Uncharacterized protein, isoform A (Dmel\CG13962), Drosophila melanogaster [Q9VIR7]

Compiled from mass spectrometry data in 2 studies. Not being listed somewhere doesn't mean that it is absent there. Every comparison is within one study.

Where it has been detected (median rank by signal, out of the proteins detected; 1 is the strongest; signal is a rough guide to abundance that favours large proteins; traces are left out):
  prepupa  no. 1700 of 6900 (1 study)

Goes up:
  heterozygous atg2 mutation vs mtDNA mutator alone — whole third instar Drosophila melanogaster larvae — 1.7-fold (n=4)

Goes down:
  POLγ exonuclease-deficient mtDNA mutator vs tamas wild-type control — fat body of third instar Drosophila melanogaster larvae — 12-fold (n=4)
  POLγ exonuclease-deficient mtDNA mutator vs tamas wild-type control — whole third instar Drosophila melanogaster larvae — 4.1-fold (n=4)